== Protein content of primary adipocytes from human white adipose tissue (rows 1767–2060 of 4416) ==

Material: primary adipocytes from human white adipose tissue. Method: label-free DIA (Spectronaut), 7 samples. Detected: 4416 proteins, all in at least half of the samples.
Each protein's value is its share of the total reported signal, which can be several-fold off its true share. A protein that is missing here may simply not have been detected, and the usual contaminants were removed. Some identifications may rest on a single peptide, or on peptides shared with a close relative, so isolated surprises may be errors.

- ITPK1 (Inositol-tetrakisphosphate 1-kinase) [48 ppm]
- MCU (Calcium uniporter protein, mitochondrial) [48 ppm]
- SLC27A3 (Long-chain fatty acid transport protein 3) [48 ppm]
- LAMA3 (Laminin subunit alpha-3) [48 ppm]
- RABGGTB (Geranylgeranyl transferase type-2 subunit beta) [48 ppm, found in 5 of 7]
- SLC16A2 (Monocarboxylate transporter 8) [48 ppm]
- PAICS (Bifunctional phosphoribosylaminoimidazole carboxylase/phosphoribosylaminoimidazole succinocarboxamide synthetase) [48 ppm]
- SSB (Lupus La protein) [48 ppm]
- MXRA7 (Matrix-remodeling-associated protein 7) [48 ppm]
- RBM8A (RNA-binding protein 8A) [48 ppm, found in 6 of 7]
- VTI1B (Vesicle transport through interaction with t-SNAREs homolog 1B) [48 ppm]
- VMP1 (Vacuole membrane protein 1) [48 ppm]
- EFEMP1 (EGF-containing fibulin-like extracellular matrix protein 1) [48 ppm]
- DNAJB1 (DnaJ homolog subfamily B member 1) [48 ppm]
- PCYT1A (Choline-phosphate cytidylyltransferase A) [48 ppm]
- PMPCB (Mitochondrial-processing peptidase subunit beta) [48 ppm]
- ERLEC1 (Endoplasmic reticulum lectin 1) [48 ppm]
- FES (Tyrosine-protein kinase Fes/Fps) [48 ppm, found in 4 of 7]
- PTPN23 (Tyrosine-protein phosphatase non-receptor type 23) [48 ppm]
- ASPA (Aspartoacylase) [47 ppm]
- KPNA1 (Importin subunit alpha-5) [47 ppm]
- STAM2 (Signal transducing adapter molecule 2) [47 ppm]
- CORO2B (Coronin-2B) [47 ppm]
- GID8 (Glucose-induced degradation protein 8 homolog) [47 ppm]
- PBLD (Phenazine biosynthesis-like domain-containing protein) [47 ppm]
- ARPC1A (Actin-related protein 2/3 complex subunit 1A) [47 ppm]
- TMLHE (Trimethyllysine dioxygenase, mitochondrial) [47 ppm]
- AP1G1 (AP-1 complex subunit gamma-1) [47 ppm]
- C1QBP (Complement component 1 Q subcomponent-binding protein, mitochondrial) [47 ppm]
- LPIN1 (Phosphatidate phosphatase LPIN1) [47 ppm]
- AP1M1 (AP-1 complex subunit mu-1) [47 ppm]
- RAB3GAP2 (Rab3 GTPase-activating protein non-catalytic subunit) [47 ppm]
- ABCF1 (ATP-binding cassette sub-family F member 1) [47 ppm]
- QKI (KH domain-containing RNA-binding protein QKI) [47 ppm]
- ARPP19 (cAMP-regulated phosphoprotein 19) [47 ppm]
- TMTC3 (Protein O-mannosyl-transferase TMTC3) [47 ppm]
- HBS1L (HBS1-like protein) [47 ppm]
- RAB19 (Ras-related protein Rab-19) [47 ppm]
- YIPF4 (Protein YIPF4) [47 ppm]
- CLTA (Clathrin light chain A) [46 ppm]
- RGCC (Regulator of cell cycle RGCC) [46 ppm]
- SOD3 (Extracellular superoxide dismutase [Cu-Zn]) [46 ppm]
- TBC1D13 (TBC1 domain family member 13) [46 ppm]
- VPS45 (Vacuolar protein sorting-associated protein 45) [46 ppm]
- ZW10 (Centromere/kinetochore protein zw10 homolog) [46 ppm]
- ARL2 (ADP-ribosylation factor-like protein 2) [46 ppm]
- COG2 (Conserved oligomeric Golgi complex subunit 2) [46 ppm, found in 5 of 7]
- NCKAP1 (Nck-associated protein 1) [46 ppm]
- COX19 (Cytochrome c oxidase assembly protein COX19) [46 ppm]
- DNAJB11 (DnaJ homolog subfamily B member 11) [46 ppm]
- AP3D1 (AP-3 complex subunit delta-1) [46 ppm]
- HLA-F (HLA class I histocompatibility antigen, alpha chain F) [46 ppm]
- NPR2 (Atrial natriuretic peptide receptor 2) [46 ppm]
- TNS3 (Tensin-3) [46 ppm]
- PLPP3 (Phospholipid phosphatase 3) [46 ppm]
- GFM1 (Elongation factor G, mitochondrial) [46 ppm]
- DYM (Dymeclin) [46 ppm]
- PTER (N-acetyltaurine hydrolase) [46 ppm]
- MAIP1 (m-AAA protease-interacting protein 1, mitochondrial) [46 ppm]
- RABIF (Guanine nucleotide exchange factor MSS4) [46 ppm, found in 6 of 7]
- SLC25A16 (Solute carrier family 25 member 16) [46 ppm]
- NEDD8-MDP1 (NEDD8-MDP1 readthrough, NEDD8) [46 ppm]
- ISOC2 (Isochorismatase domain-containing protein 2) [46 ppm]
- GPC6 (Glypican-6) [46 ppm]
- LPL (Lipoprotein lipase) [46 ppm]
- GCDH (Glutaryl-CoA dehydrogenase, mitochondrial) [46 ppm]
- CTNNA1 (Catenin alpha-1) [46 ppm]
- EIF3G (Eukaryotic translation initiation factor 3 subunit G) [46 ppm]
- HMGB2 (High mobility group protein B2) [46 ppm]
- PRTN3 (Myeloblastin) [46 ppm]
- MPP1 (55 kDa erythrocyte membrane protein) [45 ppm]
- ELAVL1 (ELAV-like protein 1) [45 ppm]
- SEC24C (Protein transport protein Sec24C) [45 ppm]
- ADSS1 (Adenylosuccinate synthetase isozyme 1) [45 ppm]
- BTD (Biotinidase) [45 ppm]
- H2BC11/H2BC17/H2BC3/… (Histone H2B type 1-J) [45 ppm]
- GCHFR (GTP cyclohydrolase 1 feedback regulatory protein) [45 ppm]
- EMC8 (ER membrane protein complex subunit 8) [45 ppm]
- UCHL3 (Ubiquitin carboxyl-terminal hydrolase isozyme L3) [45 ppm]
- RPS23 (Small ribosomal subunit protein uS12) [45 ppm]
- MYO6 (Unconventional myosin-VI) [45 ppm]
- ENSEMBL:ENSBTAP00000024462 (taurus) 47 kDa protein) [45 ppm]
- TRADD (Tumor necrosis factor receptor type 1-associated DEATH domain protein) [45 ppm]
- TFRC (Transferrin receptor protein 1) [45 ppm]
- SELENOO (Protein adenylyltransferase SelO, mitochondrial) [45 ppm]
- EIF6 (Eukaryotic translation initiation factor 6) [45 ppm]
- HNRNPUL1 (Heterogeneous nuclear ribonucleoprotein U-like protein 1) [45 ppm]
- SNX6 (Sorting nexin-6) [45 ppm]
- TMEM192 (Transmembrane protein 192) [45 ppm]
- COMMD2 (COMM domain-containing protein 2) [45 ppm]
- WARS2 (Tryptophan--tRNA ligase, mitochondrial) [45 ppm]
- TSNAX (Translin-associated protein X) [45 ppm]
- IGSF8 (Immunoglobulin superfamily member 8) [45 ppm]
- SPCS1 (Signal peptidase complex subunit 1) [45 ppm]
- COX6A1 (Cytochrome c oxidase subunit 6A1, mitochondrial) [45 ppm]
- CLIC6 (Chloride intracellular channel protein 6) [45 ppm, found in 6 of 7]
- EIF3K (Eukaryotic translation initiation factor 3 subunit K) [45 ppm]
- NDUFAF5 (Arginine-hydroxylase NDUFAF5, mitochondrial) [45 ppm, found in 4 of 7]
- UBA6 (Ubiquitin-like modifier-activating enzyme 6) [45 ppm]
- TSFM (Elongation factor Ts, mitochondrial) [45 ppm]
- CNN2 (Calponin-2) [45 ppm]
- HRAS (GTPase HRas) [45 ppm]
- RIC8A (Chaperone Ric-8A) [45 ppm]
- SPTA1 (Spectrin alpha chain, erythrocytic 1) [45 ppm]
- MFSD10 (Major facilitator superfamily domain-containing protein 10) [44 ppm]
- OAT (Ornithine aminotransferase, mitochondrial) [44 ppm]
- COL4A1 (Collagen alpha-1(IV) chain) [44 ppm]
- CHMP3 (Charged multivesicular body protein 3) [44 ppm, found in 6 of 7]
- PITPNA (Phosphatidylinositol transfer protein alpha isoform) [44 ppm]
- FMNL2 (Formin-like protein 2) [44 ppm]
- STX5 (Syntaxin-5) [44 ppm]
- SF3B2 (Splicing factor 3B subunit 2) [44 ppm]
- FBL (rRNA 2'-O-methyltransferase fibrillarin) [44 ppm]
- TUBGCP2 (Gamma-tubulin complex component 2) [44 ppm]
- TAPBPL (Tapasin-related protein) [44 ppm]
- SLC25A35 (Solute carrier family 25 member 35) [44 ppm]
- HSD17B8 ((3R)-3-hydroxyacyl-CoA dehydrogenase) [44 ppm]
- CSNK1G3 (Casein kinase I isoform gamma-3) [44 ppm]
- PDCD10 (Programmed cell death protein 10) [44 ppm]
- UMPS (Uridine 5'-monophosphate synthase) [44 ppm]
- ALG5 (Dolichyl-phosphate beta-glucosyltransferase) [44 ppm]
- SNF8 (Vacuolar-sorting protein SNF8) [44 ppm, found in 5 of 7]
- PPOX (Protoporphyrinogen oxidase) [44 ppm]
- ATP6V0A1 (V-type proton ATPase 116 kDa subunit a 1) [44 ppm]
- EXOC7 (Exocyst complex component 7) [44 ppm]
- OSBP (Oxysterol-binding protein 1) [43 ppm]
- AGPAT1 (1-acyl-sn-glycerol-3-phosphate acyltransferase alpha) [43 ppm]
- CYSTM1 (Cysteine-rich and transmembrane domain-containing protein 1) [43 ppm, found in 5 of 7]
- NDUFA8 (NADH dehydrogenase [ubiquinone] 1 alpha subcomplex subunit 8) [43 ppm]
- TMEM182 (Transmembrane protein 182) [43 ppm]
- APIP (Methylthioribulose-1-phosphate dehydratase) [43 ppm]
- WWOX (WW domain-containing oxidoreductase) [43 ppm]
- NAPRT (Nicotinate phosphoribosyltransferase) [43 ppm]
- ZAP70 (Tyrosine-protein kinase ZAP-70) [43 ppm]
- MPV17 (Mitochondrial inner membrane protein Mpv17) [43 ppm]
- EXOC3 (Exocyst complex component 3) [43 ppm]
- TRAPPC2/TRAPPC2B (Trafficking protein particle complex subunit 2) [43 ppm, found in 5 of 7]
- EEPD1 (Endonuclease/exonuclease/phosphatase family domain-containing protein 1) [43 ppm]
- PGGT1B (Geranylgeranyl transferase type-1 subunit beta) [43 ppm]
- AIMP1 (Aminoacyl tRNA synthase complex-interacting multifunctional protein 1) [43 ppm]
- DNASE2 (Deoxyribonuclease-2-alpha) [43 ppm]
- TOMM22 (Mitochondrial import receptor subunit TOM22 homolog) [43 ppm, found in 5 of 7]
- FADS3 (Fatty acid desaturase 3) [43 ppm]
- LAMTOR2 (Ragulator complex protein LAMTOR2) [43 ppm]
- PGAM5 (Serine/threonine-protein phosphatase PGAM5, mitochondrial) [43 ppm]
- UBR4 (E3 ubiquitin-protein ligase UBR4) [43 ppm]
- SUPV3L1 (ATP-dependent RNA helicase SUPV3L1, mitochondrial) [43 ppm]
- HDAC6 (Protein deacetylase HDAC6) [43 ppm]
- HACL1 (2-hydroxyacyl-CoA lyase 1) [43 ppm]
- NHERF1 (Na(+)/H(+) exchange regulatory cofactor NHE-RF1) [43 ppm]
- TUBA4A (Tubulin alpha-4A chain) [42 ppm]
- SERINC1 (Serine incorporator 1) [42 ppm]
- SET (Protein SET) [42 ppm]
- COPZ2 (Coatomer subunit zeta-2) [42 ppm]
- VLDLR (Very low-density lipoprotein receptor) [42 ppm]
- STX12 (Syntaxin-12) [42 ppm]
- CAPRIN1 (Caprin-1) [42 ppm]
- HSPB8 (Heat shock protein beta-8) [42 ppm]
- CUTA (Protein CutA) [42 ppm]
- USP7 (Ubiquitin carboxyl-terminal hydrolase 7) [42 ppm]
- AACS (Acetoacetyl-CoA synthetase) [42 ppm]
- HS1BP3 (HCLS1-binding protein 3) [42 ppm]
- DPYSL4 (Dihydropyrimidinase-related protein 4) [42 ppm, found in 5 of 7]
- CSNK2B (Casein kinase II subunit beta) [42 ppm]
- PSME2 (Proteasome activator complex subunit 2) [42 ppm]
- TIMM29 (Mitochondrial import inner membrane translocase subunit Tim29) [42 ppm]
- SCAMP3 (Secretory carrier-associated membrane protein 3) [42 ppm]
- MRE11 (Double-strand break repair protein MRE11) [42 ppm]
- CMTM4 (CKLF-like MARVEL transmembrane domain-containing protein 4) [42 ppm]
- PHPT1 (14 kDa phosphohistidine phosphatase) [42 ppm]
- LYZ (Lysozyme C) [42 ppm, found in 6 of 7]
- ARL3 (ADP-ribosylation factor-like protein 3) [42 ppm]
- TBC1D24 (TBC1 domain family member 24) [42 ppm]
- NPEPL1 (Probable aminopeptidase NPEPL1) [42 ppm]
- SLC2A4 (Solute carrier family 2, facilitated glucose transporter member 4) [42 ppm]
- ITIH5 (Inter-alpha-trypsin inhibitor heavy chain H5) [41 ppm]
- MT-ND5 (NADH-ubiquinone oxidoreductase chain 5) [41 ppm]
- NIPSNAP2 (Protein NipSnap homolog 2) [41 ppm]
- GORASP2 (Golgi reassembly-stacking protein 2) [41 ppm]
- ERMP1 (Endoplasmic reticulum metallopeptidase 1) [41 ppm]
- RPS11 (Small ribosomal subunit protein uS17) [41 ppm]
- PIN4 (Peptidyl-prolyl cis-trans isomerase NIMA-interacting 4) [41 ppm]
- ADCY6 (Adenylate cyclase type 6) [41 ppm]
- ATP6AP1 (V-type proton ATPase subunit S1) [41 ppm]
- HSPB7 (Heat shock protein beta-7) [41 ppm]
- MSRA (Mitochondrial peptide methionine sulfoxide reductase) [41 ppm]
- DAP (Death-associated protein 1) [41 ppm]
- EMC1 (ER membrane protein complex subunit 1) [41 ppm]
- PPP3R1 (Isoform of P63098, Calcineurin subunit B type 1) [41 ppm]
- LRP1B (Low-density lipoprotein receptor-related protein 1B) [41 ppm]
- HNRNPL (Heterogeneous nuclear ribonucleoprotein L) [41 ppm]
- LIN7A (Protein lin-7 homolog A) [41 ppm]
- BNIP3L (BCL2/adenovirus E1B 19 kDa protein-interacting protein 3-like) [41 ppm]
- ATP9A (Probable phospholipid-transporting ATPase IIA) [41 ppm]
- PIGS (GPI-anchor transamidase component PIGS) [41 ppm]
- MLYCD (Malonyl-CoA decarboxylase, mitochondrial) [41 ppm]
- CRIP2 (Cysteine-rich protein 2) [41 ppm]
- U2AF1 (Splicing factor U2AF 35 kDa subunit) [41 ppm]
- RPL28 (Large ribosomal subunit protein eL28) [41 ppm]
- PFAS (Phosphoribosylformylglycinamidine synthase) [41 ppm]
- SKIC2 (Superkiller complex protein 2) [41 ppm]
- NRP1 (Neuropilin-1) [41 ppm]
- ITGB3 (Integrin beta-3) [41 ppm, found in 6 of 7]
- BCL2 (Apoptosis regulator Bcl-2) [41 ppm]
- VBP1 (Prefoldin subunit 3) [40 ppm]
- UBQLN1 (Ubiquilin-1) [40 ppm]
- PPM1B (Protein phosphatase 1B) [40 ppm, found in 6 of 7]
- COPS5 (COP9 signalosome complex subunit 5) [40 ppm]
- ENSG00000284292 (Actin-related protein 2/3 complex subunit 1A) [40 ppm]
- CNTFR (Ciliary neurotrophic factor receptor subunit alpha) [40 ppm]
- HMGN4 (High mobility group nucleosome-binding domain-containing protein 4) [40 ppm]
- MTOR (Serine/threonine-protein kinase mTOR) [40 ppm]
- MYC (Myc proto-oncogene protein) [40 ppm]
- NDUFAB1 (Acyl carrier protein, mitochondrial) [40 ppm]
- TBCK (TBC domain-containing protein kinase-like protein) [40 ppm, found in 6 of 7]
- FKBP5 (Peptidyl-prolyl cis-trans isomerase FKBP5) [40 ppm]
- H1-5 (Histone H1.5) [40 ppm, found in 6 of 7]
- FBXL8 (F-box/LRR-repeat protein 8) [40 ppm]
- PLIN5 (Perilipin-5) [40 ppm]
- DGLUCY (D-glutamate cyclase, mitochondrial) [40 ppm, found in 6 of 7]
- NCKIPSD (NCK-interacting protein with SH3 domain) [40 ppm]
- CCZ1B/CCZ1 (Vacuolar fusion protein CCZ1 homolog B) [40 ppm]
- SCIN (Scinderin) [40 ppm]
- MRPL44 (Large ribosomal subunit protein mL44) [40 ppm]
- M6PR (Cation-dependent mannose-6-phosphate receptor) [40 ppm]
- EMC10 (ER membrane protein complex subunit 10) [40 ppm]
- CELF1 (CUGBP Elav-like family member 1) [40 ppm, found in 6 of 7]
- TBL2 (Transducin beta-like protein 2) [40 ppm]
- TTLL12 (Tubulin--tyrosine ligase-like protein 12) [40 ppm]
- ORMDL3 (ORM1-like protein 3) [40 ppm]
- GLG1 (Golgi apparatus protein 1) [40 ppm]
- POLR3D (DNA-directed RNA polymerase III subunit RPC4) [40 ppm]
- SAE1 (SUMO-activating enzyme subunit 1) [40 ppm]
- NT5C (5'(3')-deoxyribonucleotidase, cytosolic type) [39 ppm]
- GGCT (Gamma-glutamylcyclotransferase) [39 ppm]
- NCSTN (Nicastrin) [39 ppm]
- LYN (Tyrosine-protein kinase Lyn) [39 ppm]
- SVIP (Small VCP/p97-interacting protein) [39 ppm]
- GRB2 (Growth factor receptor-bound protein 2) [39 ppm]
- ACOX2 (Peroxisomal acyl-coenzyme A oxidase 2) [39 ppm]
- ENOPH1 (Enolase-phosphatase E1) [39 ppm]
- CAMK2D (Calcium/calmodulin-dependent protein kinase type II subunit delta) [39 ppm]
- EML3 (Echinoderm microtubule-associated protein-like 3) [39 ppm]
- GRK3 (G protein-coupled receptor kinase 3) [39 ppm]
- EEA1 (Early endosome antigen 1) [39 ppm]
- CD2AP (CD2-associated protein) [39 ppm]
- YARS2 (Tyrosine--tRNA ligase, mitochondrial) [39 ppm]
- TNC (Tenascin) [39 ppm, found in 6 of 7]
- SHMT2 (Serine hydroxymethyltransferase, mitochondrial) [39 ppm]
- TRAPPC5 (Trafficking protein particle complex subunit 5) [39 ppm]
- SLC25A46 (Mitochondrial outer membrane protein SLC25A46) [39 ppm]
- S100A8 (Protein S100-A8) [39 ppm]
- APEH (Acylamino-acid-releasing enzyme) [39 ppm]
- HAGH (Hydroxyacylglutathione hydrolase, mitochondrial) [39 ppm]
- WIPI2 (WD repeat domain phosphoinositide-interacting protein 2) [39 ppm, found in 5 of 7]
- SKIC3 (Superkiller complex protein 3) [39 ppm]
- MRPL2 (Large ribosomal subunit protein uL2m) [39 ppm]
- CAB39L (Calcium-binding protein 39-like) [39 ppm]
- RAE1 (mRNA export factor RAE1) [39 ppm]
- TSG101 (Tumor susceptibility gene 101 protein) [39 ppm]
- EMC6 (ER membrane protein complex subunit 6) [39 ppm, found in 6 of 7]
- METAP2 (Methionine aminopeptidase 2) [39 ppm]
- CASK (Peripheral plasma membrane protein CASK) [39 ppm]
- MPST (3-mercaptopyruvate sulfurtransferase) [39 ppm]
- DNAJC13 (DnaJ homolog subfamily C member 13) [39 ppm]
- PTGR2 (Prostaglandin reductase 2) [39 ppm]
- RAB33B (Ras-related protein Rab-33B) [39 ppm]
- RAB6D (Ras-related protein Rab-6D) [39 ppm, found in 6 of 7]
- WASHC2C (WASH complex subunit 2C) [38 ppm]
- TRIP6 (Thyroid receptor-interacting protein 6) [38 ppm]
- PEAK1 (Inactive tyrosine-protein kinase PEAK1) [38 ppm]
- RDH14 (Retinol dehydrogenase 14) [38 ppm]
- PFKM (ATP-dependent 6-phosphofructokinase, muscle type) [38 ppm]
- PRPF8 (Pre-mRNA-processing-splicing factor 8) [38 ppm]
- PTGIS (Prostacyclin synthase) [38 ppm, found in 5 of 7]
- HMOX1 (Heme oxygenase 1) [38 ppm]
- RP2 (Protein XRP2) [38 ppm]
- PEX19 (Peroxisomal biogenesis factor 19) [38 ppm]
- SEC62 (Translocation protein SEC62) [38 ppm]
- COMMD1 (COMM domain-containing protein 1) [38 ppm]
- CLUH (Isoform of O75153, Clustered mitochondria protein homolog) [38 ppm]
- GLB1 (Beta-galactosidase) [38 ppm]
- COMMD5 (COMM domain-containing protein 5) [38 ppm, found in 6 of 7]
- ALG8 (Dolichyl pyrophosphate Glc1Man9GlcNAc2 alpha-1,3-glucosyltransferase) [38 ppm, found in 6 of 7]
- EIF3D (Eukaryotic translation initiation factor 3 subunit D) [38 ppm]
- VAMP5 (Vesicle-associated membrane protein 5) [38 ppm]
- ITPR1 (Inositol 1,4,5-trisphosphate-gated calcium channel ITPR1) [38 ppm]
- COL4A2 (Collagen alpha-2(IV) chain) [38 ppm]
- VPS37C (Vacuolar protein sorting-associated protein 37C) [38 ppm]
- PLCD3 (1-phosphatidylinositol 4,5-bisphosphate phosphodiesterase delta-3) [38 ppm]
- EBP (3-beta-hydroxysteroid-Delta(8),Delta(7)-isomerase) [38 ppm]
- SARS2 (Serine--tRNA ligase, mitochondrial) [38 ppm]
- SLC25A51 (Mitochondrial nicotinamide adenine dinucleotide transporter SLC25A51) [38 ppm]
- PIGBOS1 (Protein PIGBOS1) [38 ppm]